BT_1536 – ABC transporter permease, Bacteroides thetaiotaomicron

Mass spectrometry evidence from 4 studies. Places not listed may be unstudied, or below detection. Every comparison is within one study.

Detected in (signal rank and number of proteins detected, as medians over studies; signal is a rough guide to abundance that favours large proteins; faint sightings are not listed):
cultured cells  no. 720 of 2100 (2 studies, 530 to 920)
cultured cells (Bacteroides thetaiotaomicron with Agathobacter rectalis)  no. 980 of 2000 (1 study)

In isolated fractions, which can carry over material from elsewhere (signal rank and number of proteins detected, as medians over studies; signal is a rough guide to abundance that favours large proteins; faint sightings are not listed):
cultured cells, membranes  no. 510 of 3200 (1 study)

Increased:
egg-white protein vs glucose as sole carbon source [Bacteroides thetaiotaomicron VPI-5482 cultures in minimal medium]: quantified only in Egg white (n=3)
mucin vs glucose as sole carbon source [Bacteroides thetaiotaomicron VPI-5482 cultures in minimal medium]: quantified only in Mucin (n=3)
soy protein vs glucose as sole carbon source [Bacteroides thetaiotaomicron VPI-5482 cultures in minimal medium]: quantified only in Soy protein (n=3)
yeast protein vs glucose as sole carbon source [Bacteroides thetaiotaomicron VPI-5482 cultures in minimal medium]: quantified only in Yeast protein (n=3)
BT1221 (G6PDH) deletion vs wild type [whole cells of Bacteroides thetaiotaomicron VPI-5482]: 1.8× (n=6)
rokA (glucokinase) deletion vs wild type [whole cells of Bacteroides thetaiotaomicron VPI-5482]: 2.6× (n=5)
rokA deletion in ppGpp0 background vs ppGpp0 alone [whole cells of Bacteroides thetaiotaomicron VPI-5482]: 1.6× (n=6)